Title: Xenopus tropicalis Eukaryotic translation initiation factor 4H (eif4h)

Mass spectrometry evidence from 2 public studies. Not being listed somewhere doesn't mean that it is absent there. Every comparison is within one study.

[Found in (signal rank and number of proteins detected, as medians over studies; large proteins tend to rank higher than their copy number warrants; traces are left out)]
• toe tip with claw [rank 740 of 2100 (1 study)]
• toe tip [rank 900 of 2300 (1 study)]
• back skin [rank 950 of 2100 (1 study)]
• embryo [rank 1000 of 1900 (1 study)]